# KIF11 (Kinesin-like protein KIF11), Homo sapiens (entries 1 to 261 of 784)

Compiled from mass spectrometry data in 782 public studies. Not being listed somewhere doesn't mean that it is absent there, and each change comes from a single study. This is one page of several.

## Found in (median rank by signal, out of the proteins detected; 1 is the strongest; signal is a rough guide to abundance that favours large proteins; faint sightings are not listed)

  NALM-6 cells [rank 220 of 8100 (1 study)]
  CHME3 cells [rank 230 of 3800 (1 study)]
  ovarian clear cell carcinoma cells [rank 310 of 6100 (1 study)]
  T-ALL cells [rank 360 of 7500 (1 study)]
  RC-K8 cells [rank 410 of 7800 (1 study)]
  OCI-Ly1 cells [rank 470 of 7900 (1 study)]
  embryoid bodies [rank 460 of 7200 (1 study)]
  SNU-C5 cells (Homo sapiens with Escherichia coli) [rank 550 of 9100 (1 study)]
  HaCaT cells (Homo sapiens with Human alphaherpesvirus 1) [rank 440 of 5800 (1 study)]
  JJN-3 cells [rank 540 of 8400 (1 study)]
  LM2 cells [rank 500 of 7400 (1 study)]
  RS4;11 cells [rank 470 of 5800 (1 study)]
  KBM-7 cells [rank 540 of 7500 (1 study)]
  osteosarcoma cells [rank 540 of 7100 (1 study)]
  NCI-H929 cells [rank 600 of 8500 (1 study)]
  SNU-C5 cells [rank 610 of 8000 (1 study)]
  K029A cells [rank 570 of 6600 (1 study)]
  1BR3-hTERT cells [rank 610 of 7400 (1 study)]
  A549 cells (Homo sapiens with Simian adenovirus Y25 with Severe acute respiratory syndrome coronavirus 2) [rank 570 of 6400 (1 study)]
  SNU-423 cells [rank 630 of 6600 (1 study)]
  MDA-MB-231-LM2 cells [rank 590 of 5600 (1 study)]
  MEL202 R625G-DEG cells [rank 710 of 7900 (1 study)]
  giant cell tumor of bone cells [rank 680 of 7000 (1 study)]
  KG-1 cells [rank 640 of 6000 (1 study)]
  U1 cells (Homo sapiens with Human immunodeficiency virus 1) [rank 690 of 6400 (1 study)]
  MOLT-4 cells [rank 650 of 5600 (2 studies, 520 to 790)]
  SKM-1 cells [rank 680 of 6000 (1 study)]
  TEX cells [rank 740 of 6800 (1 study)]
  stem cell-derived cerebral organoids [rank 680 of 5600 (1 study)]
  HFFF2 cells (Homo sapiens with Human betaherpesvirus 5) [rank 760 of 6800 (1 study)]
  KM12L4a cells [rank 710 of 5600 (1 study)]
  GSC456 glioblastoma stem cells [rank 810 of 7000 (1 study)]
  HAP1 cells [rank 820 of 7000 (12 studies, middle half 540 to 1100)]
  UT-7 cells [rank 750 of 5900 (1 study)]
  high-grade glioma [rank 670 of 4600 (1 study)]
  SET-2 cells [rank 760 of 5900 (1 study)]
  Flp-In T-REx 293 cells [rank 900 of 8300 (1 study)]
  iPS cells [rank 580 of 3400 (5 studies, 350 to 1400)]
  COR-L24 cells [rank 960 of 8500 (1 study)]
  cancer cell lines [rank 890 of 6900 (2 studies, 820 to 960)]
  A549-ACE2 cells [rank 820 of 5700 (3 studies, 570 to 2900)]
  CHP-212 cells [rank 490 of 1900 (1 study)]
  ML-2 cells [rank 860 of 5800 (1 study)]
  SU-DIPGXIII cells [rank 590 of 2600 (1 study)]
  embryonic stem cells [rank 990 of 7100 (6 studies, 370 to 2200)]
  1321N1 cells [rank 1200 of 11000 (1 study)]
  A549-hACE2 cells (Homo sapiens with Severe acute respiratory syndrome coronavirus 2) [rank 970 of 6700 (1 study)]
  fibroblasts (Homo sapiens with human cytomegalovirus) [rank 970 of 6600 (1 study)]
  A549-ACE2 cells (Homo sapiens with Severe acute respiratory syndrome coronavirus 2) [rank 900 of 5700 (3 studies, 760 to 3600)]
  lymphoma cell lines [rank 1100 of 9100 (1 study)]
  HaCaT cells [rank 1100 of 8400 (3 studies, 410 to 2000)]
  H9 embryonic stem cells [rank 810 of 4600 (1 study)]
  HFFF-TERT fibroblasts (Homo sapiens with Vaccinia virus) [rank 1000 of 6900 (2 studies, 970 to 1000)]
  HEK293A cells [rank 800 of 4400 (1 study)]
  CCRF-CEM cells [rank 730 of 3600 (1 study)]
  AC16 cells (Homo sapiens with Severe acute respiratory syndrome coronavirus 2) [rank 800 of 4400 (1 study)]
  SK-N-BE(2) cells (Homo sapiens with Human alphaherpesvirus 3) [rank 910 of 5600 (1 study)]
  HLE-B3 cells [rank 850 of 4600 (1 study)]
  renal proximal tubular epithelial cells (Homo sapiens with BK polyomavirus) [rank 1100 of 7500 (1 study)]
  Hep3B2.1-7 cells [rank 1000 of 6600 (1 study)]
  GP2d cells [rank 1000 of 6200 (1 study)]
  PL-21 cells [rank 980 of 5700 (1 study)]
  KARPAS-45 cells [rank 750 of 3400 (1 study)]
  SEM cells [rank 1200 of 8100 (1 study)]
  MCF7 and T47D cells [rank 1100 of 7400 (1 study)]
  cervical squamous cell carcinoma cells [rank 1100 of 6300 (1 study)]
  induced pluripotent stem cells [rank 1100 of 7000 (20 studies, middle half 750 to 1300)]
  PEER cells [rank 790 of 3400 (1 study)]
  Kasumi-1 cells [rank 910 of 4500 (3 studies, 460 to 1100)]
  A549-hACE2 cells [rank 1100 of 6700 (1 study)]
  SD-1 cells [rank 1000 of 5700 (1 study)]
  U937 cells [rank 1000 of 5400 (6 studies, 300 to 2100)]
  LS1034 cells [rank 1200 of 7900 (1 study)]
  Ewing sarcoma xenograft tumors (Homo sapiens with Mus musculus) [rank 1000 of 5600 (1 study)]
  HEL92.1.7 cells [rank 1100 of 5800 (1 study)]
  293T cells (Homo sapiens with Severe acute respiratory syndrome coronavirus 2) [rank 1200 of 7600 (1 study)]
  92-1 cells [rank 760 of 2900 (1 study)]
  luminal progenitor cells [rank 1100 of 5800 (1 study)]
  A673 cells [rank 1100 of 5900 (2 studies, 480 to 1700)]
  T-REx-293 cells [rank 1200 of 7100 (2 studies, 840 to 1600)]
  Ishikawa cells [rank 1100 of 5400 (2 studies, 450 to 1700)]
  TIG-3 cells [rank 1200 of 6700 (1 study)]
  LNCaP-abl cells [rank 640 of 1900 (1 study)]
  HFFF-TERT fibroblasts [rank 1200 of 6900 (2 studies)]
  MDA-MB-468 cells [rank 1200 of 6700 (3 studies, 1100 to 1500)]
  naive pluripotent stem cells [rank 980 of 4300 (1 study)]
  Flp-In 293 cells [rank 1300 of 7700 (1 study)]
  SIG-M5 cells [rank 1200 of 5800 (1 study)]
  HPAC cells [rank 1200 of 6100 (1 study)]
  NCI-H1568 cells [rank 1300 of 7200 (1 study)]
  MUTZ-3 cells [rank 1000 of 4200 (1 study)]
  LOUCY cells [rank 940 of 3600 (1 study)]
  MM6 cells [rank 1200 of 5900 (1 study)]
  LS180 cells [rank 1700 of 11000 (1 study)]
  urothelial cells (Homo sapiens with BK polyomavirus) [rank 1400 of 7500 (1 study)]
  pancreatic stellate cells [rank 1000 of 4200 (1 study)]
  glioma stem cells [rank 1300 of 7000 (3 studies, 1100 to 2500)]
  KMS-34 cells [rank 1100 of 4700 (1 study)]
  PLB-985 cells [rank 1200 of 5900 (1 study)]
  OECM-1 cells [rank 1300 of 6700 (1 study)]
  KM12SM cells [rank 1300 of 6700 (1 study)]
  Mast97 cells [rank 1500 of 8700 (1 study)]
  cultured cancer cells [rank 1500 of 8300 (1 study)]
  KM12 cells [rank 1200 of 5500 (2 studies, 760 to 1700)]
  MAST109 cells [rank 1500 of 8700 (1 study)]
  renal proximal tubular epithelial cells [rank 1400 of 7500 (1 study)]
  testis [rank 1300 of 5700 (1 study)]
  U2OS cells [rank 1200 of 5000 (19 studies, middle half 600 to 1800)]
  JeKo-1 cells [rank 1300 of 5500 (1 study)]
  HL-60 cells [rank 1200 of 5400 (5 studies, 480 to 2100)]
  SW1990 cells [rank 1400 of 7000 (1 study)]
  HPB-ALL cells [rank 970 of 3200 (1 study)]
  HSB-2 cells [rank 990 of 3300 (1 study)]
  NCI-H660 cells [rank 1700 of 9500 (1 study)]
  ALL-SIL cells [rank 990 of 3300 (1 study)]
  urothelial cells [rank 1500 of 7500 (1 study)]
  bone marrow mesenchymal stem cells [rank 1400 of 7100 (1 study)]
  OCI-AML3 cells [rank 1100 of 4300 (3 studies, 1100 to 1600)]
  MIA PaCa-2 cells [rank 1300 of 5600 (10 studies, middle half 1000 to 1700)]
  A375 cells [rank 1400 of 6100 (11 studies, middle half 1100 to 2800)]
  NB4 cells [rank 1200 of 4900 (2 studies, 750 to 1700)]
  HEK293 cells [rank 1400 of 5900 (49 studies, middle half 1000 to 2000)]
  P12-ICHIKAWA cells [rank 1000 of 3300 (1 study)]
  trophectoderm-like cells [rank 1600 of 8600 (1 study)]
  RKO cells [rank 1300 of 5200 (9 studies, middle half 1100 to 1500)]
  MRC-5 cells [rank 1000 of 3500 (1 study)]
  Panc 10.05 cells [rank 1300 of 5500 (1 study)]
  Burkitt lymphoma tumor [rank 1200 of 4900 (1 study)]
  ERα-CALUX cells [rank 1200 of 4700 (1 study)]
  KG-1a cells [rank 1400 of 6000 (1 study)]
  293T cells [rank 1300 of 5400 (2 studies, 1300 to 1400)]
  ES-2 cells [rank 1200 of 4800 (1 study)]
  ChiPS4 cells [rank 1100 of 3900 (1 study)]
  AMO-1 cells [rank 920 of 2600 (1 study)]
  MOLT-16 cells [rank 1000 of 3400 (1 study)]
  Jurkat cells [rank 1400 of 5600 (19 studies, middle half 930 to 1500)]
  HEK293T cells [rank 1300 of 5400 (43 studies, middle half 870 to 1500)]
  HT-1080 cells [rank 1600 of 8200 (3 studies, 1400 to 2000)]
  OCI-AML5 cells [rank 1400 of 5900 (1 study)]
  BT-549 cells [rank 1400 of 5900 (4 studies, 590 to 1800)]
  Ramos cells [rank 1500 of 6600 (3 studies, 1300 to 2300)]
  SW480 and SW620 cells [rank 1100 of 3700 (1 study)]
  T2 cells [rank 1300 of 4700 (1 study)]
  AC16 cells [rank 1500 of 6500 (2 studies, 1200 to 1800)]
  hTERT RPE-1 cells [rank 1600 of 7100 (3 studies, 1600 to 2100)]
  Mono-Mac-6 cells [rank 1500 of 6000 (1 study)]
  OCI-AML2 cells [rank 1400 of 5200 (2 studies, 1100 to 1700)]
  UM-UC-3 cells [rank 1200 of 4100 (2 studies, 620 to 1800)]
  iPSC-derived astrocytes (Homo sapiens with JC polyomavirus) [rank 1700 of 7600 (1 study)]
  tumor pericytes [rank 1400 of 5600 (1 study)]
  Patu-T cells [rank 1000 of 2800 (1 study)]
  A549 cells (Homo sapiens with Influenza A virus) [rank 1600 of 7100 (4 studies, 1500 to 3600)]
  SCC13 cells [rank 1300 of 4400 (1 study)]
  EOL-1 cells [rank 1500 of 5900 (1 study)]
  activated CD4+ T cells [rank 1100 of 3400 (1 study)]
  iPSC-derived neurons [rank 1600 of 6800 (4 studies, 1200 to 3000)]
  SCaBER cells [rank 1400 of 5400 (1 study)]
  cultured breast cell line [rank 1600 of 6900 (1 study)]
  NB1 cells [rank 1800 of 8300 (2 studies, 1600 to 2000)]
  HFFF-TERT fibroblasts (Homo sapiens with Human betaherpesvirus 5) [rank 1700 of 7000 (2 studies, 1600 to 1700)]
  HFE145 cells [rank 970 of 2400 (1 study)]
  Huh7 cells (Homo sapiens with MERS coronavirus) [rank 1600 of 6900 (1 study)]
  Panc-1 cells [rank 1600 of 6200 (6 studies, 860 to 1900)]
  A549 cells (Homo sapiens with Influenza B virus) [rank 1500 of 5300 (1 study)]
  HMC3 cells [rank 1800 of 8100 (2 studies, 980 to 2700)]
  bladder cancer cell lines [rank 1400 of 4900 (1 study)]
  SW480 cells [rank 1700 of 6900 (7 studies, 1100 to 2300)]
  HUVEC-CS cells [rank 1600 of 5900 (1 study)]
  NT2 cells [rank 1600 of 6100 (2 studies, 1300 to 1900)]
  BT-20 cells [rank 1800 of 8100 (1 study)]
  T24 cells [rank 1500 of 5700 (3 studies, 240 to 2800)]
  H1299 cells [rank 1800 of 7500 (2 studies, 1600 to 2000)]
  MFM223 and MDA-MB-231 cells [rank 1700 of 6900 (1 study)]
  H441 cells [rank 1800 of 7700 (2 studies, 670 to 2900)]
  astrocytes [rank 1000 of 2400 (1 study)]
  Huh7 cells [rank 1800 of 7400 (9 studies, middle half 1700 to 2200)]
  C-33 A cells [rank 770 of 1400 (1 study)]
  143B cells [rank 1400 of 4500 (1 study)]
  iPSC-derived cardiomyocyte differentiation culture [rank 1400 of 4400 (1 study)]
  K562 cells [rank 1600 of 6000 (22 studies, middle half 1200 to 1800)]
  HEK293 Flp-In cells [rank 2000 of 8400 (1 study)]
  SaOS-2 cells [rank 1600 of 5400 (2 studies, 900 to 2200)]
  A2780 cells [rank 1800 of 7300 (3 studies, 1800 to 2000)]
  Huh7 cells (Homo sapiens with SARS coronavirus) [rank 1700 of 6500 (1 study)]
  ME-1 cells [rank 1600 of 5800 (1 study)]
  neural stem cells [rank 2000 of 8400 (2 studies)]
  foreskin fibroblasts [rank 1800 of 7200 (1 study)]
  OVSAHO cells [rank 1500 of 5000 (1 study)]
  MDA-MB-231 cells [rank 1500 of 4900 (29 studies, middle half 940 to 2000)]
  T47D cells [rank 1600 of 5600 (5 studies, 1100 to 2300)]
  SW620 cells [rank 1800 of 6700 (4 studies, 1700 to 2600)]
  BT-474 cells [rank 1700 of 5800 (4 studies, 1600 to 2000)]
  KYSE-270 cells [rank 2000 of 8300 (1 study)]
  BLM cells [rank 1900 of 7700 (1 study)]
  low-grade serous ovarian cancer cells [rank 1300 of 3400 (1 study)]
  PNT1A cells [rank 1600 of 5300 (1 study)]
  NCI-H1975 cells [rank 2000 of 7900 (1 study)]
  CD8+ CAR-T cells [rank 1800 of 6400 (1 study)]
  osteoblasts [rank 1900 of 7100 (1 study)]
  TT cells [rank 2000 of 8100 (1 study)]
  HCCLM3 cells [rank 1700 of 5800 (1 study)]
  QBI-293 cells [rank 1900 of 7000 (1 study)]
  NCI-H23 cells [rank 1700 of 5400 (2 studies, 990 to 2400)]
  A549 cells [rank 1900 of 6700 (22 studies, middle half 1500 to 2200)]
  EGI-1 cells [rank 1700 of 5800 (1 study)]
  T cells [rank 1500 of 4100 (4 studies, 910 to 2000)]
  OCI cells [rank 1200 of 2900 (1 study)]
  DU145 cells [rank 1800 of 6200 (2 studies, 990 to 2700)]
  BJ-5ta cells [rank 1900 of 6400 (1 study)]
  pluripotent stem cells [rank 1800 of 5600 (1 study)]
  MEG-01 cells [rank 2000 of 7400 (1 study)]
  Huh7 cells (Homo sapiens with Severe acute respiratory syndrome coronavirus 2) [rank 1800 of 5900 (2 studies, 1700 to 1900)]
  neural progenitor cells [rank 1900 of 6500 (4 studies, 1300 to 3400)]
  SeAx cells [rank 1400 of 3500 (1 study)]
  SUP-T1 cells [rank 1200 of 2700 (2 studies, 930 to 1500)]
  LNCaP AI cells [rank 2000 of 6700 (1 study)]
  A549 cells (Homo sapiens with Severe acute respiratory syndrome coronavirus 2) [rank 1900 of 6000 (2 studies, 1600 to 2100)]
  hematopoietic stem cells [rank 1400 of 3500 (1 study)]
  glioblastoma stem cells [rank 1400 of 3400 (1 study)]
  WPMY-1 cells [rank 1300 of 3100 (1 study)]
  D283 Med cells [rank 2400 of 9600 (1 study)]
  H460 cells [rank 2000 of 6500 (1 study)]
  VL-17A cells [rank 1900 of 6100 (1 study)]
  hESC-derived organoids [rank 2100 of 7200 (1 study)]
  MCF-7 cells [rank 2000 of 6500 (18 studies, middle half 1400 to 2700)]
  KM12C cells [rank 2000 of 6800 (1 study)]
  THP-1 cells [rank 1900 of 6000 (11 studies, middle half 1400 to 2600)]
  A1847 cells [rank 1700 of 4400 (1 study)]
  786-O cells [rank 1000 of 1600 (1 study)]
  MD55A3 cells [rank 2200 of 7700 (1 study)]
  THP-1 cells (Homo sapiens with Semliki Forest virus) [rank 1800 of 4900 (1 study)]
  fibroblasts [rank 2100 of 7000 (4 studies, 1200 to 2700)]
  SK-MEL-28 cells [rank 2600 of 11000 (1 study)]
  MelJuSo cells [rank 1800 of 5000 (2 studies, 1300 to 2300)]
  SK-MEL-147 cells [rank 2300 of 8000 (1 study)]
  HK-2 cells (Homo sapiens with Severe acute respiratory syndrome coronavirus 2) [rank 1700 of 4300 (1 study)]
  NIH:OVCAR-3 cells [rank 1800 of 4900 (1 study)]
  SCC61 cells [rank 1500 of 3300 (1 study)]
  skeletal muscle [rank 1800 of 5100 (1 study)]
  triple-negative breast cancer cells [rank 1200 of 2300 (1 study)]
  RPTEC/TERT1 cells [rank 1500 of 3300 (2 studies, 1100 to 1800)]
  A431/CCKBR cells [rank 1500 of 3500 (1 study)]
  HD-MB03 cells [rank 1700 of 4300 (2 studies, 1400 to 2000)]
  fibroblasts (Homo sapiens with Murine respirovirus) [rank 2200 of 7300 (1 study)]
  MOLM-13 cells [rank 2000 of 5800 (3 studies, 1600 to 2300)]
  RPMI-8226 cells [rank 2000 of 6200 (2 studies, 1500 to 2500)]
  22Rv1 cells [rank 1900 of 5200 (7 studies, 550 to 3500)]
  CD4+ T cells [rank 2300 of 7700 (2 studies, 2200 to 2500)]
  LX-2 cells [rank 2300 of 7300 (2 studies, 2000 to 2500)]
  OE33 cells [rank 1800 of 4600 (2 studies, 1400 to 2100)]
  Caki-1 cells [rank 1500 of 3400 (1 study)]
  ACHN cells [rank 1600 of 3400 (1 study)]
  Capan-2 cells [rank 1600 of 3700 (2 studies, 1500 to 1700)]
  neuroblastoma cells [rank 1600 of 3800 (1 study)]
  OVCAR-8 cells [rank 2100 of 6300 (2 studies, 590 to 3700)]
  peripheral blood AML blasts [rank 2000 of 5500 (1 study)]
  iPSC-derived cardiac cells [rank 2200 of 6800 (1 study)]
  DAOY cells [rank 2100 of 5900 (2 studies, 1500 to 2700)]
  SH-SY5Y cells [rank 2400 of 7500 (12 studies, middle half 1600 to 2500)]
  MM.1S cells [rank 2000 of 5600 (8 studies, middle half 1700 to 2300)]
  A431 cells [rank 2400 of 8000 (2 studies, 2000 to 2900)]